Os02g0608600 protein (Os02g0608600) in Oryza sativa [Q0DZN5]

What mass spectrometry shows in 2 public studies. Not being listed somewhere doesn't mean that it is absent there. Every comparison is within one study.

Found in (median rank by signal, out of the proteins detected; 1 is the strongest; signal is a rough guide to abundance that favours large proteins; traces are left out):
shoot; rank 1200 of 4300 (1 study)
shoot (Oryza sativa with Rhizoctonia solani); rank 1400 of 4300 (1 study)
seedling; rank 2000 of 4200 (1 study)